Proteins in size-exclusion fraction A of Naja ashei (Ashe's spitting cobra) venom

Venom pooled from two adult Naja ashei, an East African spitting cobra, was separated by size-exclusion chromatography on Sephadex G-75. Tubes with matching SDS-PAGE band patterns from the same peak were combined, and each combined fraction was digested and analysed by shotgun mass spectrometry. Fraction A elutes first, so it should hold the largest proteins and complexes. Sequences were matched against all snake entries in UniProt, so many proteins carry names and identifiers from related species such as king cobra and other Naja.

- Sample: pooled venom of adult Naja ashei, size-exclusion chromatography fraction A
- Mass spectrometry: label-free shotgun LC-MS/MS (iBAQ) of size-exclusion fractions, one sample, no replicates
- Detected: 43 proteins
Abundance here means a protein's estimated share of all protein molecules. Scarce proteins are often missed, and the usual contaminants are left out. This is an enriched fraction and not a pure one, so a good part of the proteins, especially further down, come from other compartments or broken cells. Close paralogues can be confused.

| Rank | Id | Protein | Organism | Share (ppm) |
| --- | --- | --- | --- | --- |
| 1 | Q10749 | Snake venom metalloproteinase-disintegrin-like mocarhagin | Naja ashei | 380000 |
| 2 | A8QL58 | L-amino-acid oxidase | Naja ashei | 230000 |
| 3 | Q91132 | Cobra venom factor | Naja ashei | 55000 |
| 4 | A0A2D0TC04 | Venom phosphodiesterase | Naja ashei | 52000 |
| 5 | A0A2I4HXH5 | Snake venom 5'-nucleotidase | Naja ashei | 50000 |
| 6 | P01468 | Cytotoxin 1 | Naja ashei | 41000 |
| 7 | D5LMJ3 | Zinc metalloproteinase-disintegrin-like atrase-A | Naja ashei | 35000 |
| 8 | R4FID0 | Amine oxidase | Denisonia devisi | 26000 |
| 9 | A8QL51 | L-amino-acid oxidase | Bungarus multicinctus | 23000 |
| 10 | A0A2D4LER7 | Ig-like domain-containing protein | Micrurus spixii | 18000 |
| 11 | P25517 | Cytotoxin 5 | Naja ashei | 17000 |
| 12 | I2C090 | Ophiophagus venom factor | Ophiophagus hannah | 8200 |
| 13 | Gpx3 | Glutathione peroxidase | Ophiophagus hannah | 7800 |
| 14 | P0DSN1 | Naniproin | Naja ashei | 2800 |
| 15 | ERAP1 | Aminopeptidase | Ophiophagus hannah | 2800 |
| 16 | U3FYP9 | Ecto-5-nucleotidase 1c | Micrurus fulvius | 2400 |
| 17 | Q7T1K6 | Cysteine-rich venom protein natrin-1 | Naja ashei | 2300 |
| 18 | C3 | Complement C3 | Naja ashei | 1400 |
| 19 | R4G2D3 | SVMP-Aca-4 | Acanthophis wellsi | 1300 |
| 20 | L345_09162 | Anaphylatoxin-like domain-containing protein | Ophiophagus hannah | 1300 |
| 21 | A0A2D4PQ43 | Joining chain of multimeric IgA and IgM | Micrurus surinamensis | 1100 |
| 22 | L345_15915 | Ig-like domain-containing protein | Ophiophagus hannah | 980 |
| 23 | A0A098LWY9 | Phospholipase B-like | Pantherophis guttatus | 930 |
| 24 | Q0ZZJ6 | A.superbus venom factor 1 | Austrelaps superbus | 760 |
| 25 | ALPI | Alkaline phosphatase | Ophiophagus hannah | 660 |
| 26 | GNS | N-acetylglucosamine-6-sulfatase | Ophiophagus hannah | 480 |
| 27 | A0A2D4ILD7 | alkaline phosphatase | Micrurus lemniscatus | 440 |
| 28 | A0A098LYQ7 | Ezrin-like protein | Hypsiglena sp. JMG-2014 | 440 |
| 29 | A0A2D4MBV2 | Dipeptidyl peptidase 2 | Micrurus spixii | 420 |
| 30 | U5KJM6 | Cathelicidin-related peptide Pt_CRAMP2 | Bungarus fasciatus | 360 |
| 31 | A0A2D4HEV1 | IGv domain-containing protein | Micrurus lemniscatus | 230 |
| 32 | A0A0B8RTI2 | Syntenin-1-like protein | Philothamnus irregularis | 120 |
| 33 | U3TDD4 | Dipeptidyl peptidase iv | Protobothrops flavoviridis | 110 |
| 34 | Q91134 | Cobra serum albumin | Naja ashei | 110 |
| 35 | A0A0B8RY19 | Glia-derived nexin-like protein | Philothamnus irregularis | 81 |
| 36 | L345_13940 | Ig-like domain-containing protein | Ophiophagus hannah | 74 |
| 37 | L345_12681 | NTR domain-containing protein | Ophiophagus hannah | 64 |
| 38 | QSOX1 | Sulfhydryl oxidase | Ophiophagus hannah | 50 |
| 39 | Q1EL74 | Transferrin | Boaedon fuliginosus | 42 |
| 40 | T1E6L9 | Aminopeptidase | Crotalus horridus | 38 |
| 41 | Q5MCS0 | Serine protease harobin | Hydrophis hardwickii | 30 |
| 42 | Aga | Uncharacterized protein | Ophiophagus hannah | 16 |
| 43 | VEGFC | Vascular endothelial growth factor C | Ophiophagus hannah | 2.6 |

The top of the list is made up of large venom enzymes: the metalloproteinase mocarhagin, L-amino-acid oxidase, cobra venom factor, phosphodiesterase and 5'-nucleotidase, which fits early elution. Cytotoxins, which are small three-finger toxins, still appear at a few percent, so the separation does not fully exclude small toxins. Low levels of complement C3, immunoglobulin-like proteins and albumin are also present.